# Cox6c – Cytochrome c oxidase subunit 6C, Mus musculus (entries 1 to 265 of 530)

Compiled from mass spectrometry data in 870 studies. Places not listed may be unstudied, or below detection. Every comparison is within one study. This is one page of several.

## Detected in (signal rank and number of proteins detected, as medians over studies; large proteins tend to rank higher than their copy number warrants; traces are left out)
- kidney tubules [no. 12 of 6100 (2 studies, 8 to 15)]
- gastric epithelial cells [no. 30 of 4400 (1 study)]
- Purkinje cells [no. 37 of 2600 (1 study)]
- intestinal epithelial cells [no. 64 of 7300 (1 study)]
- sperm [no. 53 of 4200 (3 studies, 46 to 470)]
- muscle-tendon junction [no. 48 of 3400 (1 study)]
- right ventricle [no. 61 of 4800 (4 studies, 41 to 100)]
- olfactory bulb [no. 55 of 3600 (3 studies, 18 to 360)]
- intestinal crypts [no. 72 of 3800 (2 studies, 53 to 92)]
- left ventricle [no. 82 of 4700 (6 studies, 40 to 170)]
- right atrium [no. 92 of 5500 (2 studies, 24 to 160)]
- small intestine epithelium [no. 88 of 4200 (2 studies, 85 to 91)]
- cerebral microvessels [no. 65 of 2300 (1 study)]
- left atrium [no. 98 of 5300 (2 studies, 19 to 180)]
- adipose tissue [no. 110 of 6500 (1 study)]
- forearm bone [no. 110 of 6400 (1 study)]
- heart infarct border zone [no. 78 of 2900 (1 study)]
- liver-recruited macrophages [no. 99 of 4600 (1 study)]
- pelvis [no. 120 of 6100 (1 study)]
- brown adipose tissue [no. 97 of 3800 (12 studies, middle half 48 to 170)]
- heart [no. 100 of 3300 (37 studies, middle half 44 to 160)]
- stomach [no. 160 of 7700 (3 studies, 74 to 570)]
- pancreatic epithelial cells [no. 130 of 5400 (1 study)]
- brain endothelial cells [no. 120 of 4300 (5 studies, 71 to 1300)]
- astrocytes [no. 160 of 6800 (2 studies, 110 to 220)]
- cardiomyocytes [no. 120 of 3400 (4 studies, 20 to 130)]
- tibialis anterior muscle [no. 88 of 1900 (4 studies, 68 to 190)]
- calvaria [no. 150 of 4600 (1 study)]
- inhibitory forebrain neurons [no. 140 of 3800 (1 study)]
- quadriceps muscle [no. 120 of 3100 (3 studies, 74 to 610)]
- skeletal muscle fibers [no. 88 of 1500 (3 studies, 52 to 98)]
- oocytes [no. 120 of 2800 (4 studies, 77 to 1400)]
- cultured microglia [no. 200 of 7000 (1 study)]
- marginal zone B cells [no. 170 of 4900 (1 study)]
- splenic marginal zone B cells [no. 170 of 4900 (1 study)]
- hematopoietic progenitor cells [no. 210 of 6600 (1 study)]
- corpus callosum [no. 180 of 5100 (2 studies, 150 to 220)]
- hypothalamus [no. 160 of 3900 (9 studies, middle half 78 to 260)]
- gonadal white adipocytes [no. 230 of 7600 (1 study)]
- CGR8 cells [no. 200 of 6000 (1 study)]
- hepatocytes [no. 150 of 3300 (5 studies, 24 to 1500)]
- skeletal muscle [no. 150 of 3000 (18 studies, middle half 110 to 290)]
- proximal colon [no. 210 of 5900 (1 study)]
- prostate [no. 150 of 3100 (2 studies)]
- cerebellum [no. 160 of 3400 (13 studies, middle half 70 to 270)]
- gastrocnemius muscle [no. 130 of 2300 (8 studies, middle half 100 to 190)]
- hippocampal CA pyramidal cell layer [no. 170 of 3800 (1 study)]
- heart left ventricle [no. 150 of 2900 (7 studies, 59 to 390)]
- distal colon [no. 220 of 6000 (1 study)]
- frontal cortex [no. 190 of 4200 (3 studies, 25 to 310)]
- brainstem [no. 200 of 5000 (2 studies, 180 to 220)]
- colon enterocytes [no. 110 of 1500 (1 study)]
- small cell lung cancer cells [no. 220 of 5700 (1 study)]
- cecal submucosal edema [no. 140 of 2100 (1 study)]
- Th2 cells [no. 250 of 7100 (1 study)]
- microglia [no. 230 of 5600 (10 studies, middle half 190 to 660)]
- extensor digitorum longus muscle [no. 180 of 3400 (2 studies, 83 to 280)]
- cortex [no. 180 of 3400 (4 studies, 150 to 760)]
- splenic red pulp macrophages [no. 250 of 6400 (1 study)]
- late 2-cell embryo [no. 230 of 5200 (2 studies, 190 to 280)]
- circle of Willis [no. 210 of 4000 (1 study)]
- pancreas [no. 270 of 7000 (3 studies, 61 to 530)]
- jejunum [no. 240 of 5400 (3 studies, 150 to 410)]
- J774A.1 cells [no. 260 of 5900 (1 study)]
- hepatoma cells [no. 320 of 8600 (1 study)]
- colon absorptive progenitor cells [no. 140 of 1600 (1 study)]
- colonic mucus [no. 130 of 1500 (1 study)]
- pancreatic islets [no. 260 of 5900 (5 studies, 140 to 2600)]
- leukemia stem cells [no. 270 of 6100 (2 studies, 250 to 290)]
- kidney [no. 240 of 4600 (29 studies, middle half 100 to 530)]
- intestine [no. 280 of 6000 (4 studies, 87 to 720)]
- subcutaneous adipose tissue [no. 290 of 6200 (2 studies, 160 to 420)]
- late 1-cell embryo [no. 270 of 5200 (2 studies, 200 to 340)]
- bone marrow-derived dendritic cells (Mus musculus with Murine coronavirus) [no. 190 of 2600 (1 study)]
- cardiac outflow tract [no. 290 of 6200 (1 study)]
- cancer-associated fibroblasts [no. 280 of 5500 (1 study)]
- striatum [no. 260 of 4600 (10 studies, middle half 98 to 400)]
- somatosensory cortex [no. 60 of 250 (1 study)]
- primary neurons [no. 270 of 5000 (2 studies, 110 to 430)]
- peritoneal macrophages [no. 320 of 6800 (1 study)]
- soleus muscle [no. 200 of 2700 (9 studies, middle half 92 to 230)]
- colon (Mus musculus with Citrobacter rodentium) [no. 270 of 4700 (1 study)]
- glomerulus [no. 260 of 4100 (4 studies, 82 to 480)]
- spinal cord [no. 240 of 3300 (6 studies, 140 to 1500)]
- motor cortex [no. 190 of 2100 (1 study)]
- immortalized bone marrow-derived macrophages [no. 280 of 4400 (5 studies, 240 to 3000)]
- Hoxb8-derived macrophages [no. 300 of 5100 (2 studies, 200 to 400)]
- cerebral cortex [no. 280 of 4400 (16 studies, middle half 220 to 740)]
- mast cells [no. 350 of 6600 (1 study)]
- MIN6 cells [no. 230 of 3000 (1 study)]
- hippocampus [no. 280 of 4100 (44 studies, middle half 130 to 500)]
- embryonic cerebral cortex [no. 340 of 6200 (2 studies, 140 to 530)]
- colon crypt stem cells [no. 180 of 1600 (1 study)]
- type II pneumocytes [no. 180 of 1600 (1 study)]
- prefrontal cortex [no. 340 of 5600 (4 studies, 190 to 1700)]
- dorsal root ganglion [no. 400 of 7900 (3 studies, 140 to 1300)]
- dentate gyrus granule cell layer [no. 280 of 3700 (1 study)]
- subcutaneous white adipose tissue [no. 360 of 6100 (3 studies, 170 to 1100)]
- epididymal white adipose tissue [no. 320 of 4800 (5 studies, 190 to 1800)]
- γδT17 cells [no. 360 of 6100 (1 study)]
- Neuro-2a cells [no. 340 of 5200 (4 studies, 110 to 1300)]
- MII oocytes [no. 340 of 5200 (3 studies, 290 to 1100)]
- cortical cultures (Mus musculus with Human alphaherpesvirus 1) [no. 300 of 4100 (1 study)]
- EpH4 cells [no. 200 of 1800 (1 study)]
- muscle [no. 290 of 3500 (3 studies, 190 to 540)]
- trachea [no. 180 of 1300 (1 study)]
- pancreatic cancer cells [no. 420 of 7100 (1 study)]
- retina [no. 280 of 3100 (15 studies, middle half 190 to 850)]
- Hoxb8 progenitor cells [no. 340 of 4800 (1 study)]
- spinal cord macrophages [no. 460 of 8400 (1 study)]
- GT1-7 cells [no. 310 of 3700 (1 study)]
- triceps brachii muscle [no. 230 of 2000 (1 study)]
- pluripotent stem cells [no. 440 of 7000 (1 study)]
- cecum [no. 360 of 4200 (1 study)]
- testis [no. 390 of 5200 (9 studies, middle half 280 to 690)]
- Hoxb8-derived neutrophils [no. 350 of 3900 (1 study)]
- colon secretory progenitor cells [no. 190 of 1100 (1 study)]
- Y1 cells [no. 330 of 3400 (1 study)]
- brain [no. 390 of 4700 (42 studies, middle half 160 to 790)]
- liver [no. 380 of 4500 (96 studies, middle half 220 to 790)]
- thymus [no. 500 of 7800 (3 studies, 310 to 1500)]
- visceral adipose tissue [no. 450 of 6300 (2 studies, 180 to 730)]
- ileum (Mus musculus with Schistosoma mansoni) [no. 190 of 1100 (1 study)]
- bone marrow monocytes [no. 370 of 4100 (1 study)]
- femur [no. 350 of 3700 (2 studies, 120 to 580)]
- bone marrow-derived dendritic cells [no. 320 of 2900 (2 studies, 170 to 470)]
- colon [no. 370 of 3700 (10 studies, middle half 340 to 410)]
- osteoclasts [no. 360 of 3400 (1 study)]
- cortical neurons [no. 430 of 4900 (9 studies, middle half 200 to 1900)]
- intestinal organoids [no. 420 of 4600 (3 studies, 330 to 450)]
- orthotopic ovarian tumor [no. 190 of 930 (1 study)]
- Th17 cells [no. 440 of 4600 (2 studies, 220 to 650)]
- MEF cells [no. 460 of 5100 (1 study)]
- CD8+ T cells [no. 540 of 6500 (14 studies, middle half 400 to 750)]
- small intestine [no. 480 of 5200 (3 studies, 160 to 1800)]
- RAW264.7 cells [no. 480 of 5100 (4 studies, 320 to 700)]
- thoracic aorta [no. 450 of 4400 (2 studies, 440 to 460)]
- CD4+ T cells [no. 530 of 6100 (9 studies, middle half 420 to 970)]
- spleen B cells [no. 530 of 5900 (2 studies, 410 to 640)]
- medial prefrontal cortex [no. 340 of 2400 (1 study)]
- bone marrow [no. 350 of 2600 (5 studies, 220 to 2100)]
- hematopoietic stem cells [no. 480 of 4900 (2 studies, 240 to 720)]
- cortical cultures [no. 350 of 2700 (2 studies, 340 to 370)]
- spleen [no. 590 of 7000 (10 studies, middle half 330 to 1000)]
- superior mesenteric artery [no. 350 of 2400 (1 study)]
- macrophages [no. 520 of 5500 (2 studies, 450 to 600)]
- morula [no. 460 of 4300 (2 studies, 370 to 560)]
- BMA3.1A7 cells [no. 530 of 5500 (1 study)]
- blastocyst [no. 480 of 4300 (4 studies, 170 to 1700)]
- tenocytes [no. 570 of 6200 (1 study)]
- submandibular gland [no. 460 of 3900 (1 study)]
- bone marrow-derived macrophages [no. 460 of 3600 (11 studies, middle half 330 to 960)]
- sciatic nerve [no. 620 of 6400 (5 studies, 200 to 2300)]
- primary hepatocytes [no. 540 of 4900 (2 studies, 290 to 800)]
- medial forebrain bundle [no. 300 of 1500 (1 study)]
- cortical GFP-negative cells [no. 490 of 3900 (2 studies, 450 to 520)]
- rectus femoris muscle [no. 400 of 2700 (1 study)]
- T cells [no. 560 of 5100 (4 studies, 270 to 1500)]
- skin [no. 410 of 2700 (3 studies, 260 to 1700)]
- immortalized macrophages [no. 470 of 3400 (2 studies, 240 to 700)]
- cone photoreceptors [no. 270 of 1100 (1 study)]
- caudate putamen [no. 310 of 1500 (1 study)]
- lung [no. 590 of 5400 (20 studies, middle half 400 to 1300)]
- bone marrow-derived macrophages (Mus musculus with Mycobacterium avium) [no. 380 of 2100 (1 study)]
- alveolar macrophages [no. 520 of 4000 (1 study)]
- round spermatids [no. 650 of 6100 (2 studies, 270 to 1000)]
- embryonic fibroblasts [no. 590 of 5100 (24 studies, middle half 330 to 990)]
- ventral mesencephalon [no. 320 of 1500 (1 study)]
- RIL-175 cells [no. 370 of 1900 (1 study)]
- 3T3-L1 adipocytes [no. 460 of 3000 (1 study)]
- ovary [no. 710 of 6900 (2 studies, 500 to 920)]
- cortico-hippocampal neurons [no. 530 of 3800 (1 study)]
- blood myeloid cells [no. 680 of 6000 (1 study)]
- spermatogonia [no. 680 of 5900 (2 studies, 560 to 800)]
- suprachiasmatic nucleus [no. 340 of 1500 (1 study)]
- pancreatic cancer organoids [no. 630 of 5100 (1 study)]
- large intestine [no. 760 of 7300 (1 study)]
- embryo [no. 660 of 5400 (2 studies, 330 to 980)]
- bone marrow pro/pre-B cells [no. 580 of 4200 (1 study)]
- ileum [no. 360 of 1600 (3 studies, 160 to 360)]
- neuroblastoma tumor [no. 820 of 8200 (2 studies, 460 to 1200)]
- Hepa 1-6 cells [no. 720 of 6100 (2 studies, 300 to 1100)]
- thalamus [no. 670 of 5200 (2 studies, 360 to 980)]
- LM3 cells [no. 710 of 5800 (1 study)]
- mIMCD-3 cells [no. 660 of 5100 (2 studies, 520 to 800)]
- aorta [no. 500 of 2800 (6 studies, 140 to 1600)]
- preosteoclasts [no. 710 of 5600 (1 study)]
- AML cells [no. 710 of 5600 (1 study)]
- C2C12 myotubes [no. 590 of 3700 (4 studies, 140 to 770)]
- anterior presomitic mesoderm [no. 840 of 7500 (1 study)]
- colon tuft cells [no. 280 of 830 (1 study)]
- granulosa cells [no. 560 of 3200 (1 study)]
- hippocampal graft (Homo sapiens with Mus musculus) [no. 860 of 7600 (1 study)]
- lung tumor [no. 700 of 5000 (2 studies, 330 to 1100)]
- fetal liver HSPCs [no. 610 of 3800 (1 study)]
- blood progenitor cells [no. 910 of 8300 (1 study)]
- hippocampal neurons [no. 860 of 7300 (2 studies, 27 to 1700)]
- spermatocytes [no. 840 of 7000 (1 study)]
- preCFU-E bone marrow progenitors [no. 670 of 4400 (1 study)]
- monocytic MDSCs [no. 450 of 1900 (1 study)]
- preMegE bone marrow progenitors [no. 690 of 4200 (1 study)]
- pancreatic ductal adenocarcinoma xenograft (Homo sapiens with Mus musculus) [no. 560 of 2800 (1 study)]
- E0771 cells [no. 830 of 6000 (1 study)]
- colon epithelial cells [no. 740 of 4700 (5 studies, 41 to 1600)]
- BV-2 cells [no. 850 of 6100 (4 studies, 150 to 1600)]
- cortical projection neurons [no. 410 of 1400 (1 study)]
- back skin [no. 660 of 3600 (1 study)]
- posterior presomitic mesoderm [no. 950 of 7400 (1 study)]
- peritoneal exudate cells [no. 780 of 4700 (1 study)]
- cytotoxic T cells [no. 900 of 6400 (4 studies, 740 to 1000)]
- diaphragm [no. 880 of 6100 (1 study)]
- flexor digitorum brevis muscle [no. 460 of 1700 (1 study)]
- gastruloids [no. 810 of 5000 (1 study)]
- bEnd.3 cells [no. 830 of 5300 (2 studies, 800 to 870)]
- intestinal smooth muscle [no. 360 of 960 (1 study)]
- forebrain excitatory neurons [no. 790 of 4700 (1 study)]
- B cells [no. 910 of 6000 (3 studies, 410 to 5000)]
- full-grown oocytes [no. 550 of 2200 (1 study)]
- nucleus accumbens [no. 490 of 1700 (2 studies, 290 to 690)]
- reticulocytes [no. 540 of 2000 (1 study)]
- bone marrow inflammatory monocytes [no. 1000 of 6700 (1 study)]
- mixed forebrain culture [no. 730 of 3300 (1 study)]
- AML12 cells [no. 820 of 4100 (3 studies, 710 to 1100)]
- sublingual gland [no. 800 of 3900 (1 study)]
- embryonic stem cells [no. 910 of 5000 (24 studies, middle half 550 to 1400)]
- somites [no. 1100 of 7500 (1 study)]
- primary myoblasts [no. 930 of 5000 (2 studies, 370 to 1500)]
- IMG microglial cells [no. 1200 of 7700 (2 studies, 1000 to 1300)]
- kidney medullary cells [no. 860 of 4200 (1 study)]
- Paneth cells (Mus musculus with Salmonella enterica) [no. 900 of 4600 (1 study)]
- LSK hematopoietic stem and progenitor cells [no. 520 of 1500 (1 study)]
- NCU10K cells [no. 810 of 3600 (1 study)]
- lymph node T cells [no. 1100 of 7000 (1 study)]
- saliva [no. 720 of 2700 (1 study)]
- tail tendon [no. 680 of 2300 (1 study)]
- forebrain [no. 960 of 4700 (2 studies, 430 to 1500)]
- Ba/F3 cells [no. 990 of 4900 (3 studies, 860 to 2000)]
- lens [no. 800 of 3200 (1 study)]
- NIH-3T3 cells [no. 1000 of 4900 (7 studies, 330 to 1900)]
- intestinal villus [no. 460 of 1000 (1 study)]
- cultured hippocampal neurons [no. 960 of 4400 (1 study)]
- fibroblasts [no. 1200 of 6400 (2 studies, 1000 to 1300)]
- CLU177 cells [no. 930 of 4100 (1 study)]
- gonadal adipose tissue [no. 1200 of 6400 (1 study)]
- 8-cell embryo [no. 720 of 2400 (3 studies, 340 to 1400)]
- feces [no. 460 of 990 (1 study)]
- kidney cortex [no. 610 of 1700 (2 studies, 470 to 760)]
- Paneth cells [no. 1000 of 4600 (1 study)]
- head [no. 1100 of 5800 (1 study)]
- feces (microbial community with Mus musculus) [no. 420 of 750 (1 study)]
- spinal cord neural stem cells [no. 1100 of 5400 (1 study)]
- ventral tegmental area [no. 880 of 3200 (1 study)]
- 4-cell embryo [no. 710 of 2000 (3 studies, 340 to 1300)]
- dentate gyrus [no. 960 of 3800 (2 studies, 76 to 1900)]
- neural stem cells [no. 970 of 3700 (4 studies, 280 to 1500)]
- tendon [no. 860 of 3000 (2 studies, 280 to 1400)]
- peritoneal mast cells [no. 1100 of 4700 (1 study)]
- kidney (Mus musculus with Mouse kidney parvovirus) [no. 730 of 2100 (1 study)]
- pulmonary artery smooth muscle cells [no. 760 of 2200 (1 study)]
- alveolar type 2 cells [no. 1000 of 3700 (1 study)]
- rod photoreceptors [no. 530 of 1100 (1 study)]
- Pfa1 embryonic fibroblasts [no. 740 of 1900 (1 study)]
- neural retina [no. 1400 of 6200 (2 studies, 1100 to 1700)]
- MutuDC cells [no. 1300 of 5200 (1 study)]
- natural killer cells [no. 1200 of 4600 (2 studies, 140 to 2300)]